At1g16270 – B4 Raf-like protein kinase in Arabidopsis thaliana

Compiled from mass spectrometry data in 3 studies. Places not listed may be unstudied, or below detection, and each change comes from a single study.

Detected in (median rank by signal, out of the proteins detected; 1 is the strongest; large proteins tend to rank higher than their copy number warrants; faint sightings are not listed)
* whole plant [no. 5600 of 8400 (2 studies, 4400 to 6700)]

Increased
* whole seedlings of Arabidopsis thaliana Col-0 grown 3 days in the dark | 72 h white light vs 0 h (etiolated) | 4× (n=3)
* Arabidopsis thaliana plants | nitrogen starvation vs control with nitrogen, in atg5 knockout | 1.8× (n=4)
* Arabidopsis thaliana plants | nitrogen starvation vs control with nitrogen, in atg7 knockout | 1.5× (n=4)

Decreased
* Arabidopsis thaliana Col-0 plants | carbon starvation vs control with carbon | 1.7× (n=4)
* Arabidopsis thaliana plants | carbon starvation vs control with carbon, in atg5 knockout | 5.9× (n=4)
* Arabidopsis thaliana plants | carbon starvation vs control with carbon, in atg8 nine-gene mutant | quantified only in atg8 control (n=4)